# 5573534 Vesicular mannose-binding lectin, Aedes aegypti

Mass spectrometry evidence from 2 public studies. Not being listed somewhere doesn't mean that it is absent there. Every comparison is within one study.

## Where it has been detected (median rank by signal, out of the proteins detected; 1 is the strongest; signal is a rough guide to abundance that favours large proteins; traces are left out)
Aag-2 cells (Aedes aegypti with Chikungunya virus)	#640 of 1300 (1 study)
Aag-2 cells	#760 of 1400 (1 study)
testis (Aedes aegypti with Wolbachia pipientis)	#1500 of 2400 (1 study)